# Inclusion body clearance protein IML2 (SPBC83.16c) in Schizosaccharomyces pombe [O94699]

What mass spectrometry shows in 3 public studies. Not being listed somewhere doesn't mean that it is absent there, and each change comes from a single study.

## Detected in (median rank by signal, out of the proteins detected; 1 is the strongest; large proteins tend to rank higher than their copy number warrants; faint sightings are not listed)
* cultured cells | #1100 of 3000 (2 studies)

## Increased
* Schizosaccharomyces pombe whole-cell lysates | phosphate-free medium for 8 h vs before starvation | 1.3×
* Schizosaccharomyces pombe whole-cell lysates | phosphate-free medium for 12 h vs before starvation | 1.3×
* Schizosaccharomyces pombe whole-cell lysates | phosphate-free medium for 24 h vs before starvation | 1.3×